== Compounds identified in human feces from people living along an urbanization gradient in Venezuela ==

Fecal specimens were collected on swabs from people in Venezuela living along an urbanization gradient, from city to jungle settlements, including Amerindian communities. Small molecules were extracted and analysed by reversed-phase liquid chromatography with tandem mass spectrometry. Compounds were named by matching fragmentation spectra to reference libraries, so the list covers only molecules with library matches.

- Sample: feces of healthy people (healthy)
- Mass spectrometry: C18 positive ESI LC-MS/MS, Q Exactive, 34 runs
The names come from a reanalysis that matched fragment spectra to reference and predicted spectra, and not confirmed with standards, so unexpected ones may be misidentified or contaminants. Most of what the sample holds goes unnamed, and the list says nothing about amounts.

- 12-Ketolithocholic acid [identified in 28 of 34 runs]
- Lithocholic acid [identified in 27 of 34 runs]
- Tetrahydroharman-3-carboxylic acid [identified in 22 of 34 runs]
- Riboflavin [identified in 20 of 34 runs]
- Sebacic acid [identified in 16 of 34 runs]
- Pantothenic acid [identified in 14 of 34 runs]
- N,N'-Diacetylcadaverine [identified in 10 of 34 runs]
- Enterolactone [identified in 9 of 34 runs]
- Dihydroactinidiolide [identified in 8 of 34 runs]
- Glycocholic acid [identified in 8 of 34 runs]
- Suberic acid [identified in 8 of 34 runs]
- Valylproline [identified in 8 of 34 runs]
- Glycoursodeoxycholic acid [identified in 7 of 34 runs]
- Diferuloylputrescine [identified in 5 of 34 runs]
- Tyrosyl-proline [identified in 5 of 34 runs]
- Valylphenylalanine [identified in 5 of 34 runs]
- Jasmonic acid [identified in 4 of 34 runs]
- Glycyl-phenylalanine [identified in 3 of 34 runs]
- Lumichrome [identified in 2 of 34 runs]
- N-Acetylphenylalanine [identified in 2 of 34 runs]
- Phenylalanylvaline [identified in 2 of 34 runs]
- Serylphenylalanine [identified in 2 of 34 runs]
- Thr-Phe [identified in 2 of 34 runs]
- Trihydroxycholestanoic acid [identified in 2 of 34 runs]

Secondary bile acids made by gut bacteria, such as lithocholic and 12-ketolithocholic acid, are among the most often identified compounds; glycine-conjugated bile acids also appear. Enterolactone, a gut-microbial product of dietary lignans, and several short dipeptides also appear. Because samples were taken on wooden-handled swabs, some plant phenolics could come from the swab rather than the diet.